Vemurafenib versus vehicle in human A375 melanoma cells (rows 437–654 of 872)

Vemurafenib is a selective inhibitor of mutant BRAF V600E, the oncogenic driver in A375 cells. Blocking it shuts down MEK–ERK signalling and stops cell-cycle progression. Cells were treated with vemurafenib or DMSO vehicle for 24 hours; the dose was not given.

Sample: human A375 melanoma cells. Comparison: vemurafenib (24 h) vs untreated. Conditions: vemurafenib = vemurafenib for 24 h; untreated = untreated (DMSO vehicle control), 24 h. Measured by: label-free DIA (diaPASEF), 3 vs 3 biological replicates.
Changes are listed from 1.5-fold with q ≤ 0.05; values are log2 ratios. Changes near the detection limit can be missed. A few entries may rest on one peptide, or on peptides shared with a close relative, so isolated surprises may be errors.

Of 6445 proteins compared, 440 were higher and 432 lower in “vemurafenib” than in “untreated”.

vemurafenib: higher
gene	name	log2 ratio	same direction in
SORT1	Sortilin	+0.9	3/3
CDC42EP4	Cdc42 effector protein 4	+0.9	3/3
NDUFB7	NADH dehydrogenase [ubiquinone] 1 beta subcomplex subunit 7	+0.9	3/3
SH3BGRL	Adapter SH3BGRL	+0.9	3/3
SNX21	Sorting nexin-21	+0.9	2/2
THTPA	Thiamine-triphosphatase	+0.9	3/3
GNPTG	N-acetylglucosamine-1-phosphotransferase subunit gamma	+0.9	2/2
MVP	Major vault protein	+0.9	3/3
OAF	Out at first protein homolog	+0.9	3/3
SDC4	Syndecan-4	+0.8	3/3
HNRNPA3	Heterogeneous nuclear ribonucleoprotein A3	+0.8	3/3
SSBP1	Single-stranded DNA-binding protein, mitochondrial	+0.8	3/3
NDRG1	Protein NDRG1	+0.8	3/3
MTRES1	Mitochondrial transcription rescue factor 1	+0.8	3/3
ZKSCAN4	Zinc finger protein with KRAB and SCAN domains 4	+0.8	3/3
MED10	Mediator of RNA polymerase II transcription subunit 10	+0.8	3/3
RETREG1	Reticulophagy regulator 1	+0.8	3/3
ANKRD16	Ankyrin repeat domain-containing protein 16	+0.8	3/3
CNPY2	Protein canopy homolog 2	+0.8	3/3
RPS15	Small ribosomal subunit protein uS19	+0.8	3/3
COX16	Cytochrome c oxidase assembly protein COX16 homolog, mitochondrial	+0.8	3/3
MTSS2	Protein MTSS 2	+0.8	3/3
NOTCH1	Neurogenic locus notch homolog protein 1	+0.8	3/3
OSBPL5	Oxysterol-binding protein-related protein 5	+0.8	2/2
UMAD1	UBAP1-MVB12-associated (UMA)-domain containing protein 1	+0.8	3/3
HLA-A	HLA class I histocompatibility antigen, A alpha chain	+0.8	3/3
LYRM7	Complex III assembly factor LYRM7	+0.8	3/3
MEIS1	Homeobox protein Meis1	+0.8	3/3
ASAH1	Acid ceramidase	+0.8	3/3
MTFR1L	Mitochondrial fission regulator 1-like	+0.8	3/3
TIMM8A	Mitochondrial import inner membrane translocase subunit Tim8 A	+0.8	3/3
LAMTOR3	Ragulator complex protein LAMTOR3	+0.8	3/3
ADGRE5	Adhesion G protein-coupled receptor E5	+0.8	3/3
LAMB2	Laminin subunit beta-2	+0.8	3/3
DBI	Acyl-CoA-binding protein	+0.8	3/3
SNX15	Sorting nexin-15	+0.8	3/3
RPS21	Small ribosomal subunit protein eS21	+0.8	3/3
MRPL53	Large ribosomal subunit protein mL53	+0.8	3/3
FAM136A	Protein FAM136A	+0.8	3/3
PDIA3	Protein disulfide-isomerase A3	+0.8	3/3
SRSF5	Serine/arginine-rich splicing factor 5	+0.8	3/3
STX7	Syntaxin-7	+0.8	3/3
CMC1	COX assembly mitochondrial protein homolog	+0.8	3/3
PHPT1	14 kDa phosphohistidine phosphatase	+0.8	3/3
MED11	Mediator of RNA polymerase II transcription subunit 11	+0.8	3/3
GUK1	Guanylate kinase	+0.8	3/3
FXN	Frataxin, mitochondrial	+0.8	3/3
COMMD1	COMM domain-containing protein 1	+0.8	3/3
SHTN1	Shootin-1	+0.8	3/3
TIMM10B	Mitochondrial import inner membrane translocase subunit Tim10 B	+0.8	3/3
SOD1	Superoxide dismutase [Cu-Zn]	+0.8	3/3
MSI2	RNA-binding protein Musashi homolog 2	+0.8	3/3
FLYWCH2	FLYWCH family member 2	+0.8	3/3
ZNF608	Zinc finger protein 608	+0.8	3/3
BORCS6	BLOC-1-related complex subunit 6	+0.8	3/3
SUCLG1	Succinate--CoA ligase [ADP/GDP-forming] subunit alpha, mitochondrial	+0.8	3/3
NOL3	Nucleolar protein 3	+0.8	3/3
NCOA1	Nuclear receptor coactivator 1	+0.8	3/3
CIRBP	Cold-inducible RNA-binding protein	+0.8	3/3
ERP29	Endoplasmic reticulum resident protein 29	+0.8	3/3
SOX13	Transcription factor SOX-13	+0.8	3/3
C1orf198	Uncharacterized protein C1orf198	+0.8	3/3
ATP6V1F	V-type proton ATPase subunit F	+0.8	3/3
LGALS1	Galectin-1	+0.8	3/3
PCMT1	Protein-L-isoaspartate(D-aspartate) O-methyltransferase	+0.8	3/3
PLPBP	Pyridoxal phosphate homeostasis protein	+0.8	3/3
TOLLIP	Toll-interacting protein	+0.8	3/3
STUB1	E3 ubiquitin-protein ligase CHIP	+0.8	3/3
GABARAPL2	Gamma-aminobutyric acid receptor-associated protein-like 2	+0.8	3/3
CHCHD1	Small ribosomal subunit protein mS37	+0.8	3/3
VAT1	Synaptic vesicle membrane protein VAT-1 homolog	+0.8	3/3
CCDC90B	Coiled-coil domain-containing protein 90B, mitochondrial	+0.8	3/3
SF3B6	Splicing factor 3B subunit 6	+0.8	3/3
MSRA	Mitochondrial peptide methionine sulfoxide reductase	+0.8	3/3
HP1BP3	Heterochromatin protein 1-binding protein 3	+0.8	3/3
HSPA5	Endoplasmic reticulum chaperone BiP	+0.8	3/3
CRTC3	CREB-regulated transcription coactivator 3	+0.8	3/3
CHCHD3	MICOS complex subunit MIC19	+0.8	3/3
HYPK	Huntingtin-interacting protein K	+0.8	3/3
PTPRK	Receptor-type tyrosine-protein phosphatase kappa	+0.8	3/3
CAPG	Macrophage-capping protein	+0.8	3/3
RPGRIP1L	Protein fantom	+0.8	3/3
PLPP6	Polyisoprenoid diphosphate/phosphate phosphohydrolase PLPP6	+0.8	3/3
CDH13	Cadherin-13	+0.8	3/3
PSME1	Proteasome activator complex subunit 1	+0.8	3/3
GNG2	Guanine nucleotide-binding protein G(I)/G(S)/G(O) subunit gamma-2	+0.8	3/3
MAP1A	Microtubule-associated protein 1A	+0.8	3/3
KLC4	Kinesin light chain 4	+0.8	3/3
FOXO3	Forkhead box protein O3	+0.8	3/3
ATP6V1E1	V-type proton ATPase subunit E 1	+0.8	3/3
SUB1	Activated RNA polymerase II transcriptional coactivator p15	+0.8	3/3
SCP2	Sterol carrier protein 2	+0.7	3/3
EMB	Embigin	+0.7	3/3
MED22	Mediator of RNA polymerase II transcription subunit 22	+0.7	3/3
PARK7	Parkinson disease protein 7	+0.7	3/3
NUCKS1	Nuclear ubiquitous casein and cyclin-dependent kinase substrate 1	+0.7	3/3
DLGAP1	Disks large-associated protein 1	+0.7	3/3
FNBP1L	Formin-binding protein 1-like	+0.7	3/3
JUN	Transcription factor Jun	+0.7	3/3
CHMP2A	Charged multivesicular body protein 2a	+0.7	3/3
CBLB	E3 ubiquitin-protein ligase CBL-B	+0.7	3/3
MRPL40	Large ribosomal subunit protein mL40	+0.7	3/3
BOLA1	BolA-like protein 1	+0.7	3/3
ATP6V1G1	V-type proton ATPase subunit G 1	+0.7	3/3
SELENOF	Selenoprotein F	+0.7	3/3
PHGDH	D-3-phosphoglycerate dehydrogenase	+0.7	3/3
S100A4	Protein S100-A4	+0.7	3/3
IRS2	Insulin receptor substrate 2	+0.7	3/3
SLFN5	Schlafen family member 5	+0.7	3/3

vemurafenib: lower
gene	protein	log2 ratio	same direction in
EIF3E	Eukaryotic translation initiation factor 3 subunit E	-0.8	3/3
RBPJ	Recombining binding protein suppressor of hairless	-0.8	3/3
ZEB1	Zinc finger E-box-binding homeobox 1	-0.8	3/3
SBNO1	Protein strawberry notch homolog 1	-0.8	3/3
TBPL1	TATA box-binding protein-like 1	-0.8	3/3
TSR3	18S rRNA aminocarboxypropyltransferase	-0.7	3/3
SAPCD2	Suppressor APC domain-containing protein 2	-0.7	3/3
CSRP2	Cysteine and glycine-rich protein 2	-0.7	3/3
FAM111B	Serine protease FAM111B	-0.7	2/2
POLA1	DNA polymerase alpha catalytic subunit	-0.7	3/3
DEGS1	Sphingolipid delta(4)-desaturase DES1	-0.7	3/3
DNAJC24	DnaJ homolog subfamily C member 24	-0.7	3/3
ABHD17B	Alpha/beta hydrolase domain-containing protein 17B	-0.7	3/3
ZFP36L1	mRNA decay activator protein ZFP36L1	-0.7	3/3
SPCS3	Signal peptidase complex subunit 3	-0.7	3/3
TENT4A	Terminal nucleotidyltransferase 4A	-0.7	2/2
RBPMS	RNA-binding protein with multiple splicing	-0.7	3/3
CARNMT1	Carnosine N-methyltransferase	-0.7	3/3
SRGAP1	SLIT-ROBO Rho GTPase-activating protein 1	-0.7	3/3
DCAF13	DDB1- and CUL4-associated factor 13	-0.7	3/3
RACK1	Small ribosomal subunit protein RACK1	-0.7	3/3
CRBN	Protein cereblon	-0.7	3/3
MLKL	Mixed lineage kinase domain-like protein	-0.7	3/3
METTL2B	tRNA N(3)-cytidine methyltransferase METTL2B	-0.7	3/3
BRAT1	Integrator complex assembly factor BRAT1	-0.7	3/3
CIP2A	Protein CIP2A	-0.7	3/3
IRF2BPL	Probable E3 ubiquitin-protein ligase IRF2BPL	-0.7	3/3
HDAC2	Histone deacetylase 2	-0.7	3/3
PRRX1	Paired mesoderm homeobox protein 1	-0.7	3/3
CCN1	CCN family member 1	-0.7	3/3
TIMP1	Metalloproteinase inhibitor 1	-0.7	3/3
MSH2	DNA mismatch repair protein Msh2	-0.7	3/3
FAM3C	Protein FAM3C	-0.7	3/3
TIMELESS	Protein timeless homolog	-0.7	3/3
MCM5	DNA replication licensing factor MCM5	-0.7	3/3
SNAPC4	snRNA-activating protein complex subunit 4	-0.7	3/3
GPRC5A	Retinoic acid-induced protein 3	-0.7	3/3
FANCD2	Fanconi anemia group D2 protein	-0.7	2/2
ITPK1	Inositol-tetrakisphosphate 1-kinase	-0.7	3/3
MALT1	Mucosa-associated lymphoid tissue lymphoma translocation protein 1	-0.7	3/3
UBE2E1	Ubiquitin-conjugating enzyme E2 E1	-0.7	3/3
MND1	Meiotic nuclear division protein 1 homolog	-0.7	3/3
FTSJ1	tRNA (cytidine(32)/guanosine(34)-2'-O)-methyltransferase	-0.7	3/3
TRIM33	E3 ubiquitin-protein ligase TRIM33	-0.7	3/3
ACTR5	Actin-related protein 5	-0.7	2/2
THAP4	Peroxynitrite isomerase THAP4	-0.7	2/2
PROCR	Endothelial protein C receptor	-0.7	3/3
AKIRIN2	Akirin-2	-0.7	3/3
RFC2	Replication factor C subunit 2	-0.7	3/3
PITPNA	Phosphatidylinositol transfer protein alpha isoform	-0.7	3/3
BAZ1A	Bromodomain adjacent to zinc finger domain protein 1A	-0.7	3/3
SP2	Transcription factor Sp2	-0.7	3/3
AFG2B	ATPase family gene 2 protein homolog B	-0.7	3/3
EIF3M	Eukaryotic translation initiation factor 3 subunit M	-0.7	3/3
CPNE8	Copine-8	-0.7	3/3
DROSHA	Ribonuclease 3	-0.7	3/3
RLIM	E3 ubiquitin-protein ligase RLIM	-0.7	3/3
PRPF19	Pre-mRNA-processing factor 19	-0.7	3/3
OAT	Ornithine aminotransferase, mitochondrial	-0.7	3/3
UAP1	UDP-N-acetylhexosamine pyrophosphorylase	-0.7	3/3
MLH1	DNA mismatch repair protein Mlh1	-0.7	3/3
PRC1	Protein regulator of cytokinesis 1	-0.7	3/3
PPP1R18	Phostensin	-0.7	3/3
SPC24	Kinetochore protein Spc24	-0.7	3/3
NEK7	Serine/threonine-protein kinase Nek7	-0.7	3/3
RABGGTB	Geranylgeranyl transferase type-2 subunit beta	-0.7	3/3
MYO1E	Unconventional myosin-Ie	-0.7	3/3
RAD1	Cell cycle checkpoint protein RAD1	-0.7	2/2
PNO1	RNA-binding protein PNO1	-0.7	3/3
RHEB	GTP-binding protein Rheb	-0.7	3/3
NUDT16L1	Tudor-interacting repair regulator protein	-0.7	3/3
ATF7IP	Activating transcription factor 7-interacting protein 1	-0.7	3/3
NSD2	Histone-lysine N-methyltransferase NSD2	-0.7	3/3
MYO1B	Unconventional myosin-Ib	-0.7	3/3
TRAPPC5	Trafficking protein particle complex subunit 5	-0.7	3/3
KIF4A	Chromosome-associated kinesin KIF4A	-0.7	3/3
BAIAP2L1	BAR/IMD domain-containing adapter protein 2-like 1	-0.7	2/2
CENPU	Centromere protein U	-0.7	3/3
CBX2	Chromobox protein homolog 2	-0.7	3/3
ARHGEF25	Rho guanine nucleotide exchange factor 25	-0.7	3/3
URB2	Unhealthy ribosome biogenesis protein 2 homolog	-0.7	3/3
PROSER2	Proline and serine-rich protein 2	-0.7	3/3
PYROXD1	Pyridine nucleotide-disulfide oxidoreductase domain-containing protein 1	-0.7	2/2
CDK6	Cyclin-dependent kinase 6	-0.7	3/3
RFC3	Replication factor C subunit 3	-0.7	3/3
CENPQ	Centromere protein Q	-0.7	3/3
TOX2	TOX high mobility group box family member 2	-0.7	2/2
ELOVL1	Very long chain fatty acid elongase 1	-0.7	3/3
CD320	CD320 antigen	-0.7	3/3
DDX24	ATP-dependent RNA helicase DDX24	-0.7	3/3
GNB1L	Guanine nucleotide-binding protein subunit beta-like protein 1	-0.7	2/2
TTF1	Transcription termination factor 1	-0.7	3/3
CSDE1	Cold shock domain-containing protein E1	-0.6	3/3
POLR1B	DNA-directed RNA polymerase I subunit RPA2	-0.6	3/3
ABCG2	Broad substrate specificity ATP-binding cassette transporter ABCG2	-0.6	3/3
SERPINA3	Alpha-1-antichymotrypsin	-0.6	3/3
VPS25	Vacuolar protein-sorting-associated protein 25	-0.6	3/3
NKRF	NF-kappa-B-repressing factor	-0.6	3/3
SKA2	Spindle and kinetochore-associated protein 2	-0.6	3/3
SDE2	Splicing regulator SDE2	-0.6	3/3
MCM7	DNA replication licensing factor MCM7	-0.6	3/3
DIMT1	Dimethyladenosine transferase	-0.6	3/3
HOXC8	Homeobox protein Hox-C8	-0.6	3/3
CSE1L	Exportin-2	-0.6	3/3
RIC1	Guanine nucleotide exchange factor subunit RIC1	-0.6	3/3
TSR1	Pre-rRNA-processing protein TSR1 homolog	-0.6	3/3
BAZ1B	Tyrosine-protein kinase BAZ1B	-0.6	3/3
LTBP3	Latent-transforming growth factor beta-binding protein 3	-0.6	3/3
XAB2	Pre-mRNA-splicing factor SYF1	-0.6	3/3